Title: Pyruvate dehydrogenase E1 component subunit beta (A0A287S9N1) in Hordeum vulgare

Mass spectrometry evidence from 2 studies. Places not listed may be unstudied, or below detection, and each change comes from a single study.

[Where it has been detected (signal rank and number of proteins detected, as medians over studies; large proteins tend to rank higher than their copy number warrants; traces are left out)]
- shoot  #750 of 1800 (1 study)
- root  #910 of 1900 (1 study)
- root tip  #2200 of 3900 (1 study)

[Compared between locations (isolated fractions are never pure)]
- shoot vs root, untreated [Hordeum vulgare]: 1.5x higher (n=3)